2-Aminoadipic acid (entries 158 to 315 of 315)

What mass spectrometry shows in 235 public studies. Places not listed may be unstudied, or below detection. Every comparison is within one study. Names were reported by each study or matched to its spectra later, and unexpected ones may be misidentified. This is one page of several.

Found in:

- cecal contents (Mus musculus with Anaerostipes sp.); 1 study
- cecal contents (Mus musculus with Citrobacter portucalensis); 1 study
- feces (Mus musculus with Bacteroides thetaiotaomicron); 1 study
- feces (Mus musculus with Anaerostipes sp.); 1 study
- feces (Mus musculus with Citrobacter portucalensis); 1 study
- blood serum (Mus musculus with Bacteroides thetaiotaomicron with Collinsella aerofaciens with Eubacterium rectale with Parabacteroides distasonis with Edwardsiella tarda); 1 study
- blood serum (Mus musculus with Bacteroides thetaiotaomicron with Collinsella aerofaciens with Eubacterium rectale with Parabacteroides distasonis with Edwardsiella tarda with Clostridium sporogenes); 1 study
- blood serum (Mus musculus with Bacteroides thetaiotaomicron); 1 study
- blood serum (Mus musculus with Clostridium sporogenes); 1 study
- urine (Mus musculus with Bacteroides thetaiotaomicron); 1 study
- urine (Mus musculus with Clostridium sporogenes); 1 study
- urine (Mus musculus with Anaerostipes sp.); 1 study
- urine (Mus musculus with Citrobacter portucalensis); 1 study
- blood serum (Mus musculus with Anaerostipes sp.); 1 study
- blood serum (Mus musculus with Citrobacter portucalensis); 1 study
- blood plasma (Mus musculus with Plasmodium chabaudi); 1 study
- retina (Mus musculus); 1 study
- retinal pigment epithelium (Mus musculus); 1 study
- brown adipose tissue (Mus musculus); 1 study
- cecum (Mus musculus with microbial community); 1 study
- choroid plexus (Mus musculus); 1 study
- embryonic liver (Mus musculus); 1 study
- embryonic cerebrospinal fluid (Mus musculus); 1 study
- colon mucosa (Mus musculus); 1 study
- extraocular muscle (Mus musculus); 1 study
- pancreas (Mus musculus); 1 study
- thymus (Mus musculus); 1 study
- white adipose tissue (Mus musculus); 1 study
- amygdala (Mus musculus); 1 study
- lung tumor-derived cell lines (Mus musculus); 1 study
- MPNST cell lines (Mus musculus); 1 study
- 3T3-L1 cells (Mus musculus); 1 study
- red blood cells (Mus musculus); 1 study
- colon (Mus musculus); 1 study
- cultured cells (Mycobacterium tuberculosis); 1 study
- leaf (Nicotiana tabacum with Cucumber mosaic virus); 1 study
- edible part (Ocimum basilicum); 1 study
- leaf (Ocimum basilicum); 1 study
- blood serum (Oncorhynchus mykiss); 1 study
- rumen fluid (Ovis aries); 1 study
- edible part (Phaseolus vulgaris); 1 study
- fruit (Phoenix dactylifera); 1 study
- hypothalamus (Rattus norvegicus); 1 study
- brain (Rattus norvegicus); 1 study
- kidney cortex (Rattus norvegicus); 1 study
- kidney outer medulla (Rattus norvegicus); 1 study
- cecum (Rattus norvegicus); 1 study
- esophageal epithelium (Rattus norvegicus); 1 study
- gastrocnemius muscle (Rattus norvegicus); 1 study
- kidney (Rattus norvegicus); 1 study
- lung (Rattus norvegicus); 1 study
- brown adipose tissue (Rattus norvegicus); 1 study
- white adipose tissue (Rattus norvegicus); 1 study
- cerebrospinal fluid (Rattus norvegicus); 1 study
- edible part (Solanum lycopersicum); 1 study
- fruit (Solanum lycopersicum); 1 study
- edible part (Solanum tuberosum); 1 study
- blood plasma (Sorex araneus); 1 study
- edible part (Spinacia oleracea); 1 study
- cultured cells (Staphylococcus aureus); 1 study
- feces (Sus scrofa); 1 study
- feces (Sus scrofa with Escherichia coli); 1 study
- liver (Sus scrofa); 1 study
- cultured cells (Synechococcus elongatus); 1 study
- tadpole (Xenopus tropicalis); 1 study
- tail (Xenopus tropicalis); 1 study
- whole tadpole (Xenopus tropicalis); 1 study
- edible part (Zea mays); 1 study
- gut (microbial community with Mus musculus); 1 study
- small intestine contents (microbial community with Mus musculus); 1 study
- cecal contents (microbial community with Mus musculus); 1 study
- feces (microbial community with Mus musculus); 1 study
- feces (microbial community with Canis lupus familiaris); 1 study

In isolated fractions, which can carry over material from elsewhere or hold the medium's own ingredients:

- cultured cells, culture medium (Escherichia coli); 1 study
- endometrial mesenchymal stem cells, culture medium (Homo sapiens); 1 study
- culture medium (Homo sapiens); 1 study
- CAR-T cells, culture medium (Homo sapiens); 1 study
- culture medium (Mus musculus); 1 study
- HEC-1-A cells, culture medium (Streptococcus pyogenes with Homo sapiens); 1 study
- cultured cells, culture medium (Veillonella parvula); 1 study
- reactor water, culture medium (microbial community); 1 study

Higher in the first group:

- blood plasma of C57BL/6 mice; high-fat diet vs normal diet: 1.7x (n=5)
- blood plasma of adult humans; insulin withdrawal (about 8 h) vs insulin infusion in type 1 diabetes: 1.8x (n=8)
- blood plasma of obese adults vs blood plasma of lean adults without neuropathy; obesity without neuropathy vs lean controls: 1.7x (n=43)
- blood plasma of obese adults vs blood plasma of lean adults without neuropathy; obese with neuropathy vs lean controls: 1.8x (n=43)
- portal vein plasma of male C57BL/6J mice; high-fat diet vs chow diet: 1.6x (n=7)
- cecal contents of C57BL/6 mice; DSS colitis (1.5% DSS for 5 days) vs control: 2.5x (n=5)
- cecal contents of adult male Swiss Webster mice; Clostridium sporogenes mono-colonization vs germ-free: 1.5x (n=4)
- cecal contents of Syrian hamsters; 4 °C vs 22 °C ambient temperature for 7 days: 1.5x (n=10)
- cecal contents of germ-free BALB/c mice; fiber-rich vs fiber-free diet, both germ-free: 3.2x (n=4)
- cecal contents of BALB/c mice colonized with a 14-member synthetic human gut microbiota; fiber-rich vs fiber-free diet, both colonized with 14SM: 2.9x (n=4)
- feces of adult male Swiss Webster mice; Clostridium sporogenes mono-colonization vs germ-free: 2x (n=4)
- feces of infants and young children; age 2 months vs birth: 1.7x (n=40)
- feces of infants and young children; age 6 months vs birth: 1.7x (n=40)
- gastrocnemius muscle of mice; muscle insulin receptor and IGF-1 receptor double knockout vs control, both saline-treated: 3.5x (n=6)
- gastrocnemius muscle of adult male mice; mdx vs C57BL10 control, both sedentary: 2.1x (n=5)
- hearts of young adult (10-week-old) male C57BL/6J mice; LPS (3 mg/kg, 18 h) vs sham control: 2.1x (n=6)
- kidneys of newborn (P0) mice; prenatal rapamycin vs vehicle in Tsc1 knockout: 2.1x (n=5)
- kidney cortex of adult male C57BL/6 mice; TRACK transgenic vs wild type, both on regular chow: 4.4x (n=4)
- kidney cortex of male Sprague Dawley rats; moderate hyperglycemia (intensive insulin) vs severe hyperglycemia (standard insulin) in streptozotocin diabetes: 2.4x (n=12)
- rosette leaves of 3-week-old Arabidopsis thaliana Col-0 (DR5 line) plants; drought for 12 days vs well-watered, wild type: 2.9x (n=5)
- rosette leaves of 3-week-old Arabidopsis thaliana Col-0 (DR5 line) plants; drought for 14 days vs well-watered, wild type: 7.2x (n=5)
- rosette leaves of 3-week-old Arabidopsis thaliana Col-0 (DR5 line) plants; drought for 14 days vs well-watered, hda6 mutant: 3.3x (n=4)
- leaves of Nicotiana tabacum (White Burley) plants; M-CMV infection (vein clearing stage) vs uninfected control: 5.3x (n=4)
- liver of C57BL/6 mice; day 1 vs day 7 after birth: 9.8x (n=3)
- liver of adult male C57BL/6 mice; AC261066 vs vehicle, both on a high-fat diet: 7x (n=4)
- mother bulbs of field-grown Corydalis yanhusuo; maturity period vs expansion period: 2.6x (n=3)
- skeletal muscle of mice; muscle insulin receptor and IGF-1 receptor double knockout vs control: 4x (n=6)
- skeletal muscle of mice; muscle quintuple knockout (IR, IGF1R, FoxO1/3/4) vs control: 2x (n=6)
- spleen of mice; cecal ligation and puncture vs sham, both given 12C-serine: 1.8x (n=4)
- whole stage 41-43 Xenopus tropicalis tadpoles; g6pdi vs DMSO: 2.4x (n=3)
- whole stage 41 Xenopus tropicalis tadpoles; human IMPDH2 S160del overexpression vs uninjected: 1.8x (n=5)
- whole stage 41 Xenopus tropicalis tadpoles; human IMPDH2 S160del vs wild-type human IMPDH2 overexpression: 1.7x (n=5)

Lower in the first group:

- mouse 3T3-L1 cells; MDI differentiation day 8 vs undifferentiated: 2.9x (n=3)
- blood plasma of non-obese diabetic (NOD) mice; type 1 diabetes (hyperglycemic) vs non-diabetic: 1.6x (n=30)
- plasma of mice bearing A375 human melanoma xenografts; long-chain triglyceride ketogenic diet vs control diet: 1.9x (n=11)
- plasma of mice bearing A375 human melanoma xenografts; LCT-MCT ketogenic diet vs control diet: 1.7x (n=10)
- plasma of mice bearing WM3311 human melanoma xenografts; long-chain triglyceride ketogenic diet vs control diet: 1.6x (n=10)
- plasma of mice bearing WM3311 human melanoma xenografts; LCT-MCT ketogenic diet vs control diet: 1.7x (n=10); this study has 2 more such comparisons
- blood plasma of Aldh7a1-/- mice fed a 0.9% lysine diet; lysine alpha-oxidase (150 U/kg, 7 h) vs PBS: 8.5x (n=3)
- plasma of adult rhesus macaques; 30% caloric restriction vs ad libitum diet, SIV infected after 11 months of antiretroviral therapy: 2.7x (n=6)
- serum of germ-free Swiss Webster mice mono-colonized with Clostridium sporogenes; fldC mutant vs wild-type Clostridium sporogenes colonization: 2.3x (n=5)
- serum of specific-pathogen-free female BALB/c mice; fiber-rich diet vs fiber-free diet: 2x (n=4)
- serum of female Apc Min/+ mice; 15% frankfurter diet vs chow control: 2.6x (n=9)
- brain of Aldh7a1-/- mice fed a 0.9% lysine diet; lysine alpha-oxidase (150 U/kg, 7 h) vs PBS: 7.9x (n=3)
- cecal contents of adult C57BL/6 mice; streptomycin treatment vs untreated: quantified only in Cecum control (n=4)
- cecal content of cefoperazone-treated adult C57BL/6 mice; 30 h after C. difficile challenge vs before challenge: 2.5x (n=7)
- cecal contents of adult male Swiss Webster mice; conventional microbiota vs germ-free: 240x (n=3)
- cecal contents of mice; 36 °C vs 22 °C ambient temperature for 7 days: 1.6x (n=10)
- cells of Staphylococcus aureus hVISA strain MM66; VISA mutant 2 vs parent strain MM66: 1.8x (n=3)
- cells of Staphylococcus aureus hVISA strain MM66; VISA mutant 3 vs parent strain MM66: 1.7x (n=3)
- esophageal mucosa tissue from people with or without esophageal squamous cell carcinoma; early stage ESCC tumour vs normal tissue: 2.1x (n=16)
- feces of germ-free C57BL/6 mice; Escherichia coli colonization vs germ-free: 3.8x (n=3)
- feces of adult male Swiss Webster mice; conventional microbiota vs germ-free: 1100x (n=3)
- heart of female C57BL/6NCrl mice; 24-month-old vs 3-month-old: 1.6x (n=7)
- heart of male C57BL/6NCrl mice; 24-month-old vs 3-month-old: 2.2x (n=7)
- human HEK293 cells grown in DMEM with 10% dialyzed FBS; 5 mM N-methyl-arginine vs PBS vehicle, in sgTomato control cells: 4.3x (n=4)
- human HEK293 cells grown in DMEM with 10% dialyzed FBS; 10 mM N-methyl-arginine vs PBS vehicle, in sgTomato control cells: 9.2x (n=3)
- human HEK293 cells grown in DMEM with 10% dialyzed FBS; 20 mM N-methyl-arginine vs PBS vehicle, in sgTomato control cells: 20x (n=3)
- human HEK293 cells grown in DMEM with 10% dialyzed FBS; 20 mM N-methyl-arginine vs PBS vehicle, in ALDH7A1 knockout cells: 12x (n=3)
- human HEK293 cells grown in DMEM with 10% dialyzed FBS; ALDH7A1 knockout vs sgTomato control, both treated with PBS vehicle: 5.9x (n=6)
- human JHOC5 ovarian cancer cells with doxycycline-inducible FDX2 knockout; FDX2 loss (doxycycline withdrawal for 5 days) vs FDX2 expressed (with doxycycline): 1.6x (n=4)
- kidney of male C57BL/6NCrl mice; 24-month-old vs 3-month-old: 1.6x (n=7)
- kidney cortex of male Sprague Dawley rats; severe hyperglycemia (streptozotocin diabetes, standard insulin) vs non-diabetic control: 2.3x (n=12)
- liver of C57BL/6 mice; day 28 vs day 7 after birth: 2.5x (n=5)
- lungs of 10-week-old female db/db mice vs lungs of 10-week-old female WT C57BL/6J mice; db/db vs WT, both exposed to room air: 2.2x (n=8)
- human MDA-MB-231 breast cancer cells; hSPAR overexpression vs empty vector: 2.7x (n=3)
- human MDA-MB-231 breast cancer cells; hSPAR-C overexpression vs empty vector: 2.8x (n=3)
- A375 human melanoma xenograft tumors in mice; LCT-MCT ketogenic diet vs control diet: 1.5x (n=10)
- WM3000 human melanoma xenograft tumors in mice; long-chain triglyceride ketogenic diet vs control diet: 1.5x (n=12)
- WM3000 human melanoma xenograft tumors in mice; LCT-MCT ketogenic diet vs control diet: 1.7x (n=12)
- WM3311 human melanoma xenograft tumors in mice; long-chain triglyceride ketogenic diet vs control diet: 1.9x (n=9)
- WM3311 human melanoma xenograft tumors in mice; LCT-MCT ketogenic diet vs control diet: 2.1x (n=9)
- human A+ erythrocyte cultures (pellets); Babesia divergens infection vs uninfected: 2.1x (n=5)
- uterine fluid of Holstein dairy cows; cows with metritis vs matched cows without metritis, on the day of metritis diagnosis: 1.6x (n=52)

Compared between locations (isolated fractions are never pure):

- Mus musculus; cerebellum vs cerebral cortex, both 16 weeks old: 2.1x lower (n=16)
- Homo sapiens; CNS vs spleen, on copper replete diet: 2.4x lower (n=6)
- Corydalis yanhusuo; son bulb vs mother bulb, expansion period: 3.4x higher (n=3)